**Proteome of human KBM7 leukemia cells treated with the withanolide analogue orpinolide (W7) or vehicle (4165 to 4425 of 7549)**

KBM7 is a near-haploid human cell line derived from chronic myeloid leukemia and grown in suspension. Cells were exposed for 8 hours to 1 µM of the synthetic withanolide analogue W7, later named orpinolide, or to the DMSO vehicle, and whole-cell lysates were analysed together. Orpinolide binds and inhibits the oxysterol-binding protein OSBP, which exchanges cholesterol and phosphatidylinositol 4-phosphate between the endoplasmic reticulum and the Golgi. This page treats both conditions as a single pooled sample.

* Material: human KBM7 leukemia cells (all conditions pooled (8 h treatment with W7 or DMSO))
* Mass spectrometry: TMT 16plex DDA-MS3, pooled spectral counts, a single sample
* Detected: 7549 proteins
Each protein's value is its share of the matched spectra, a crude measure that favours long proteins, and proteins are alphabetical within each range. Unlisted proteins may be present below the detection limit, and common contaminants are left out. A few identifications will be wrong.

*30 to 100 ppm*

| gene name | protein id | name |
| --- | --- | --- |
| ACTR10 | Q9NZ32 | Actin-related protein 10 |
| ADO | Q96SZ5 | 2-aminoethanethiol dioxygenase |
| AFF1 | P51825 | AF4/FMR2 family member 1 |
| ALG9 | Q9H6U8 | Alpha-1,2-mannosyltransferase ALG9 |
| AMOT | Q4VCS5 | Angiomotin |
| AP2S1 | P53680 | AP-2 complex subunit sigma |
| AR | P10275 | Androgen receptor |
| ARHGEF26 | Q96DR7 | Rho guanine nucleotide exchange factor 26 |
| ARMC1 | Q9NVT9 | Armadillo repeat-containing protein 1 |
| ARMH3 | Q5T2E6 | Armadillo-like helical domain-containing protein 3 |
| ASF1A | Q9Y294 | Histone chaperone ASF1A |
| ASXL1 | Q8IXJ9 | Polycomb group protein ASXL1 |
| ATF6B | Q99941 | Cyclic AMP-dependent transcription factor ATF-6 beta |
| ATG5 | Q9H1Y0 | Autophagy protein 5 |
| ATP5IF1 | Q9UII2 | ATPase inhibitor, mitochondrial |
| ATP5ME | P56385 | ATP synthase F(0) complex subunit e, mitochondrial |
| ATXN7 | O15265 | Ataxin-7 |
| BAK1 | Q16611 | Bcl-2 homologous antagonist/killer |
| BAP1 | Q92560 | Ubiquitin carboxyl-terminal hydrolase BAP1 |
| BCL7A | Q4VC05 | B-cell CLL/lymphoma 7 protein family member A |
| BCL7B | Q9BQE9 | B-cell CLL/lymphoma 7 protein family member B |
| BLTP2 | Q14667 | Bridge-like lipid transfer protein family member 2 |
| C1orf52 | Q8N6N3 | UPF0690 protein C1orf52 |
| C2CD2L | O14523 | Phospholipid transfer protein C2CD2L |
| CALB1 | P05937 | Calbindin |
| CAMSAP3 | Q9P1Y5 | Calmodulin-regulated spectrin-associated protein 3 |
| CASP6 | P55212 | Caspase-6 |
| CCDC77 | Q9BR77 | Coiled-coil domain-containing protein 77 |
| CD59 | P13987 | CD59 glycoprotein |
| CDK19 | Q9BWU1 | Cyclin-dependent kinase 19 |
| CEP290 | O15078 | Centrosomal protein of 290 kDa |
| CISD1 | Q9NZ45 | CDGSH iron-sulfur domain-containing protein 1 |
| CKMT1A | P12532 | Creatine kinase U-type, mitochondrial |
| CKS1B | P61024 | Cyclin-dependent kinases regulatory subunit 1 |
| CLASRP | Q8N2M8 | CLK4-associating serine/arginine rich protein |
| CLEC16A | Q2KHT3 | Protein CLEC16A |
| CNNM3 | Q8NE01 | Metal transporter CNNM3 |
| CNOT4 | O95628 | CCR4-NOT transcription complex subunit 4 |
| CNOT9 | Q92600 | CCR4-NOT transcription complex subunit 9 |
| COPS8 | Q99627 | COP9 signalosome complex subunit 8 |
| CTSA | P10619 | Lysosomal protective protein |
| CTTNBP2NL | Q9P2B4 | CTTNBP2 N-terminal-like protein |
| CUL7 | Q14999 | Cullin-7 |
| CYLD | Q9NQC7 | Ubiquitin carboxyl-terminal hydrolase CYLD |
| CYTH1 | Q15438 | Cytohesin-1 |
| DAD1 | P61803 | Dolichyl-diphosphooligosaccharide--protein glycosyltransferase subunit DAD1 |
| DAXX | Q9UER7 | Death domain-associated protein 6 |
| DCTD | P32321 | Deoxycytidylate deaminase |
| DCTN4 | Q9UJW0 | Dynactin subunit 4 |
| DDT | P30046 | D-dopachrome decarboxylase |
| DDX11 | Q96FC9 | ATP-dependent DNA helicase DDX11 |
| DDX49 | Q9Y6V7 | Probable ATP-dependent RNA helicase DDX49 |
| DNAJB14 | Q8TBM8 | DnaJ homolog subfamily B member 14 |
| DPCD | Q9BVM2 | Protein DPCD |
| DPH5 | Q9H2P9 | Diphthine methyl ester synthase |
| E2F4 | Q16254 | Transcription factor E2F4 |
| EIF1AD | Q8N9N8 | Probable RNA-binding protein EIF1AD |
| EIF2D | P41214 | Eukaryotic translation initiation factor 2D |
| EIPR1 | Q53HC9 | EARP and GARP complex-interacting protein 1 |
| ELOVL5 | Q9NYP7 | Very long chain fatty acid elongase 5 |
| EMC3 | Q9P0I2 | ER membrane protein complex subunit 3 |
| EPG5 | Q9HCE0 | Ectopic P granules protein 5 homolog |
| ERMP1 | Q7Z2K6 | Endoplasmic reticulum metallopeptidase 1 |
| ESCO2 | Q56NI9 | N-acetyltransferase ESCO2 |
| EXO1 | Q9UQ84 | Exonuclease 1 |
| EXOSC4 | Q9NPD3 | Exosome complex component RRP41 |
| EXOSC5 | Q9NQT4 | Exosome complex component RRP46 |
| FAM3C | Q92520 | Protein FAM3C |
| FBXO11 | Q86XK2 | F-box only protein 11 |
| FGFR1OP2 | Q9NVK5 | FGFR1 oncogene partner 2 |
| FIGNL1 | Q6PIW4 | Fidgetin-like protein 1 |
| FN3K | Q9H479 | Fructosamine-3-kinase |
| FSAF1 | Q8NDD1 | 40S small subunit processome assembly factor 1 |
| FSTL1 | Q12841 | Follistatin-related protein 1 |
| GABPB1 | Q06547 | GA-binding protein subunit beta-1 |
| GATB | O75879 | Glutamyl-tRNA(Gln) amidotransferase subunit B, mitochondrial |
| GBP2 | P32456 | Guanylate-binding protein 2 |
| GCLM | P48507 | Glutamate--cysteine ligase regulatory subunit |
| GCSH | P23434 | Glycine cleavage system H protein, mitochondrial |
| GINS3 | Q9BRX5 | DNA replication complex GINS protein PSF3 |
| GIPC3 | Q8TF64 | PDZ domain-containing protein GIPC3 |
| GLRX | P35754 | Glutaredoxin-1 |
| GMEB1 | Q9Y692 | Glucocorticoid modulatory element-binding protein 1 |
| GMEB2 | Q9UKD1 | Glucocorticoid modulatory element-binding protein 2 |
| GNB1L | Q9BYB4 | Guanine nucleotide-binding protein subunit beta-like protein 1 |
| GNPNAT1 | Q96EK6 | Glucosamine 6-phosphate N-acetyltransferase |
| GNPTAB | Q3T906 | N-acetylglucosamine-1-phosphotransferase subunits alpha/beta |
| GNS | P15586 | N-acetylglucosamine-6-sulfatase |
| GPATCH1 | Q9BRR8 | G patch domain-containing protein 1 |
| GPATCH2 | Q9NW75 | G patch domain-containing protein 2 |
| GPBP1 | Q86WP2 | Vasculin |
| GPCPD1 | Q9NPB8 | Glycerophosphocholine phosphodiesterase GPCPD1 |
| GRAMD4 | Q6IC98 | GRAM domain-containing protein 4 |
| GSTCD | Q8NEC7 | Glutathione S-transferase C-terminal domain-containing protein |
| H2AC21 | Q8IUE6 | Histone H2A type 2-B |
| HAUS3 | Q68CZ6 | HAUS augmin-like complex subunit 3 |
| HDAC3 | O15379 | Histone deacetylase 3 |
| HEBP2 | Q9Y5Z4 | Heme-binding protein 2 |
| HMOX1 | P09601 | Heme oxygenase 1 |
| HOOK2 | Q96ED9 | Protein Hook homolog 2 |
| HSPG2 | P98160 | Basement membrane-specific heparan sulfate proteoglycan core protein |
| INTS11 | Q5TA45 | Integrator complex subunit 11 |
| KCTD10 | Q9H3F6 | BTB/POZ domain-containing adapter for CUL3-mediated RhoA degradation protein 3 |
| KLHL11 | Q9NVR0 | Kelch-like protein 11 |
| KTI12 | Q96EK9 | Protein KTI12 homolog |
| L2HGDH | Q9H9P8 | L-2-hydroxyglutarate dehydrogenase, mitochondrial |
| LAMA5 | O15230 | Laminin subunit alpha-5 |
| LAMTOR2 | Q9Y2Q5 | Ragulator complex protein LAMTOR2 |
| LBH | Q53QV2 | Protein LBH |
| LLGL2 | Q6P1M3 | LLGL scribble cell polarity complex component 2 |
| LRP5 | O75197 | Low-density lipoprotein receptor-related protein 5 |
| LSM1 | O15116 | U6 snRNA-associated Sm-like protein LSm1 |
| LXN | Q9BS40 | Latexin |
| MAGI1 | Q96QZ7 | Membrane-associated guanylate kinase, WW and PDZ domain-containing protein 1 |
| MAGT1 | Q9H0U3 | Dolichyl-diphosphooligosaccharide--protein glycosyltransferase subunit MAGT1 |
| MAN2C1 | Q9NTJ4 | Alpha-mannosidase 2C1 |
| MAP7 | Q14244 | Ensconsin |
| MAZ | P56270 | Myc-associated zinc finger protein |
| MBD4 | O95243 | Methyl-CpG-binding domain protein 4 |
| MBLAC2 | Q68D91 | Acyl-coenzyme A thioesterase MBLAC2 |
| MCFD2 | Q8NI22 | Multiple coagulation factor deficiency protein 2 |
| MCRS1 | Q96EZ8 | Microspherule protein 1 |
| MCTP2 | Q6DN12 | Multiple C2 and transmembrane domain-containing protein 2 |
| MELK | Q14680 | Maternal embryonic leucine zipper kinase |
| METTL1 | Q9UBP6 | tRNA (guanine-N(7)-)-methyltransferase |
| MGST3 | O14880 | Glutathione S-transferase 3, mitochondrial |
| MON1B | Q7L1V2 | Vacuolar fusion protein MON1 homolog B |
| MRPL50 | Q8N5N7 | Large ribosomal subunit protein mL50 |
| MRPS23 | Q9Y3D9 | Small ribosomal subunit protein mS23 |
| MRPS30 | Q9NP92 | Large ribosomal subunit protein mL65 |
| MRTFB | Q9ULH7 | Myocardin-related transcription factor B |
| MSI2 | Q96DH6 | RNA-binding protein Musashi homolog 2 |
| MTX2 | O75431 | Metaxin-2 |
| MVD | P53602 | Diphosphomevalonate decarboxylase |
| MYD88 | Q99836 | Myeloid differentiation primary response protein MyD88 |
| NAGA | P17050 | Alpha-N-acetylgalactosaminidase |
| NDUFA6 | P56556 | NADH dehydrogenase [ubiquinone] 1 alpha subcomplex subunit 6 |
| NDUFAB1 | O14561 | Acyl carrier protein, mitochondrial |
| NDUFAF4 | Q9P032 | NADH dehydrogenase [ubiquinone] 1 alpha subcomplex assembly factor 4 |
| NDUFS4 | O43181 | NADH dehydrogenase [ubiquinone] iron-sulfur protein 4, mitochondrial |
| NEU1 | Q99519 | Sialidase-1 |
| NFATC1 | O95644 | Nuclear factor of activated T-cells, cytoplasmic 1 |
| NFKBIE | O00221 | NF-kappa-B inhibitor epsilon |
| NHLRC2 | Q8NBF2 | NHL repeat-containing protein 2 |
| NIF3L1 | Q9GZT8 | NIF3-like protein 1 |
| NOB1 | Q9ULX3 | RNA-binding protein NOB1 |
| NQO1 | P15559 | NAD(P)H dehydrogenase [quinone] 1 |
| NT5C2 | P49902 | Cytosolic purine 5'-nucleotidase |
| NT5C3A | Q9H0P0 | Cytosolic 5'-nucleotidase 3A |
| NTPCR | Q9BSD7 | Cancer-related nucleoside-triphosphatase |
| OARD1 | Q9Y530 | ADP-ribose glycohydrolase OARD1 |
| OCIAD1 | Q9NX40 | OCIA domain-containing protein 1 |
| OPLAH | O14841 | 5-oxoprolinase |
| OXA1L | Q15070 | Mitochondrial inner membrane protein OXA1L |
| PAK4 | O96013 | Serine/threonine-protein kinase PAK 4 |
| PALM3 | A6NDB9 | Paralemmin-3 |
| PAXX | Q9BUH6 | Protein PAXX |
| PDCL | Q13371 | Phosducin-like protein |
| PDE8A | O60658 | High affinity cAMP-specific and IBMX-insensitive 3',5'-cyclic phosphodiesterase 8A |
| PFN2 | P35080 | Profilin-2 |
| PHC2 | Q8IXK0 | Polyhomeotic-like protein 2 |
| PHF5A | Q7RTV0 | PHD finger-like domain-containing protein 5A |
| PHKG2 | P15735 | Phosphorylase b kinase gamma catalytic chain, liver/testis isoform |
| PHLPP1 | O60346 | PH domain leucine-rich repeat-containing protein phosphatase 1 |
| PIAS1 | O75925 | E3 SUMO-protein ligase PIAS1 |
| PNPO | Q9NVS9 | Pyridoxine-5'-phosphate oxidase |
| POGK | Q9P215 | Pogo transposable element with KRAB domain |
| POLR2G | P62487 | DNA-directed RNA polymerase II subunit RPB7 |
| PPM1B | O75688 | Protein phosphatase 1B |
| PPP1R2 | P41236 | Protein phosphatase inhibitor 2 |
| PPP3R1 | P63098 | Calcineurin subunit B type 1 |
| PRCC | Q92733 | Proline-rich protein PRCC |
| PRKD3 | O94806 | Serine/threonine-protein kinase D3 |
| PTGR1 | Q14914 | Prostaglandin reductase 1 |
| PTRH2 | Q9Y3E5 | Peptidyl-tRNA hydrolase 2, mitochondrial |
| PUS3 | Q9BZE2 | tRNA pseudouridine(38/39) synthase |
| QRSL1 | Q9H0R6 | Glutamyl-tRNA(Gln) amidotransferase subunit A, mitochondrial |
| RABGGTB | P53611 | Geranylgeranyl transferase type-2 subunit beta |
| RAD17 | O75943 | Cell cycle checkpoint protein RAD17 |
| RADX | Q6NSI4 | RPA-related protein RADX |
| RASA1 | P20936 | Ras GTPase-activating protein 1 |
| RASAL2 | Q9UJF2 | Ras GTPase-activating protein nGAP |
| RBBP8 | Q99708 | DNA endonuclease RBBP8 |
| RFX1 | P22670 | MHC class II regulatory factor RFX1 |
| RIMOC1 | A6NDU8 | RAB7A-interacting MON1-CCZ1 complex subunit 1 |
| RMND5A | Q9H871 | E3 ubiquitin-protein transferase RMND5A |
| RNF14 | Q9UBS8 | E3 ubiquitin-protein ligase RNF14 |
| RNF31 | Q96EP0 | E3 ubiquitin-protein ligase RNF31 |
| RNPC3 | Q96LT9 | RNA-binding region-containing protein 3 |
| RWDD1 | Q9H446 | RWD domain-containing protein 1 |
| S100A11 | P31949 | Protein S100-A11 |
| S100A6 | P06703 | Protein S100-A6 |
| SCARF1 | Q14162 | Scavenger receptor class F member 1 |
| SCRN3 | Q0VDG4 | Secernin-3 |
| SEC24A | O95486 | Protein transport protein Sec24A |
| SEC61B | P60468 | Protein transport protein Sec61 subunit beta |
| SH2D3C | Q8N5H7 | SH2 domain-containing protein 3C |
| SHC1 | P29353 | SHC-transforming protein 1 |
| SLC25A20 | O43772 | Mitochondrial carnitine/acylcarnitine carrier protein |
| SLC39A14 | Q15043 | Metal cation symporter ZIP14 |
| SLC4A2 | P04920 | Anion exchange protein 2 |
| SMAD1 | Q15797 | Mothers against decapentaplegic homolog 1 |
| SMG5 | Q9UPR3 | Nonsense-mediated mRNA decay factor SMG5 |
| SMYD3 | Q9H7B4 | Histone-lysine N-methyltransferase SMYD3 |
| SNTB1 | Q13884 | Beta-1-syntrophin |
| SNX15 | Q9NRS6 | Sorting nexin-15 |
| SNX18 | Q96RF0 | Sorting nexin-18 |
| SNX29 | Q8TEQ0 | Sorting nexin-29 |
| SORL1 | Q92673 | Sortilin-related receptor |
| SORT1 | Q99523 | Sortilin |
| SP140L | Q9H930 | Nuclear body protein SP140-like protein |
| SPATA13 | Q96N96 | Spermatogenesis-associated protein 13 |
| SPINT1 | O43278 | Kunitz-type protease inhibitor 1 |
| SQLE | Q14534 | Squalene monooxygenase |
| STAMBPL1 | Q96FJ0 | AMSH-like protease |
| STK38 | Q15208 | Serine/threonine-protein kinase 38 |
| STX5 | Q13190 | Syntaxin-5 |
| STX6 | O43752 | Syntaxin-6 |
| STXBP5 | Q5T5C0 | Syntaxin-binding protein 5 |
| SUDS3 | Q9H7L9 | Sin3 histone deacetylase corepressor complex component SDS3 |
| SYTL4 | Q96C24 | Synaptotagmin-like protein 4 |
| TACO1 | Q9BSH4 | Translational activator of cytochrome c oxidase 1 |
| TBC1D23 | Q9NUY8 | TBC1 domain family member 23 |
| TBL1X | O60907 | F-box-like/WD repeat-containing protein TBL1X |
| TCAF1 | Q9Y4C2 | TRPM8 channel-associated factor 1 |
| TEX2 | Q8IWB9 | Testis-expressed protein 2 |
| TFDP1 | Q14186 | Transcription factor Dp-1 |
| TIMM10 | P62072 | Mitochondrial import inner membrane translocase subunit Tim10 |
| TIMM9 | Q9Y5J7 | Mitochondrial import inner membrane translocase subunit Tim9 |
| TMED3 | Q9Y3Q3 | Transmembrane emp24 domain-containing protein 3 |
| TMED5 | Q9Y3A6 | Transmembrane emp24 domain-containing protein 5 |
| TMEM208 | Q9BTX3 | Transmembrane protein 208 |
| TMEM9 | Q9P0T7 | Proton-transporting V-type ATPase complex assembly regulator TMEM9 |
| TOP3B | O95985 | DNA topoisomerase 3-beta-1 |
| TRIM36 | Q9NQ86 | E3 ubiquitin-protein ligase TRIM36 |
| TRIM65 | Q6PJ69 | E3 ubiquitin-protein ligase TRIM65 |
| TRUB1 | Q8WWH5 | Pseudouridylate synthase TRUB1 |
| TTC7B | Q86TV6 | Tetratricopeptide repeat protein 7B |
| UBE2G1 | P62253 | Ubiquitin-conjugating enzyme E2 G1 |
| UBN1 | Q9NPG3 | Ubinuclein-1 |
| UBXN6 | Q9BZV1 | UBX domain-containing protein 6 |
| URGCP | Q8TCY9 | Up-regulator of cell proliferation |
| USP38 | Q8NB14 | Ubiquitin carboxyl-terminal hydrolase 38 |
| VTI1A | Q96AJ9 | Vesicle transport through interaction with t-SNAREs homolog 1A |
| WARS2 | Q9UGM6 | Tryptophan--tRNA ligase, mitochondrial |
| WDR91 | A4D1P6 | WD repeat-containing protein 91 |
| WHAMM | Q8TF30 | WASP homolog-associated protein with actin, membranes and microtubules |
| WIPI2 | Q9Y4P8 | WD repeat domain phosphoinositide-interacting protein 2 |
| WNK2 | Q9Y3S1 | Serine/threonine-protein kinase WNK2 |
| ZBTB14 | O43829 | Zinc finger and BTB domain-containing protein 14 |
| ZC3H7B | Q9UGR2 | Zinc finger CCCH domain-containing protein 7B |
| ZCCHC9 | Q8N567 | Zinc finger CCHC domain-containing protein 9 |
| ZFP91 | Q96JP5 | E3 ubiquitin-protein ligase ZFP91 |
| ZFX | P17010 | Zinc finger X-chromosomal protein |
| ZFYVE16 | Q7Z3T8 | Zinc finger FYVE domain-containing protein 16 |
| ZHX3 | Q9H4I2 | Zinc fingers and homeoboxes protein 3 |
| ZKSCAN1 | P17029 | Zinc finger protein with KRAB and SCAN domains 1 |
| ZMYM1 | Q5SVZ6 | Zinc finger MYM-type protein 1 |
| ZNF142 | P52746 | Zinc finger protein 142 |
| ZNF275 | Q9NSD4 | Zinc finger protein 275 |
| ZNHIT2 | Q9UHR6 | Zinc finger HIT domain-containing protein 2 |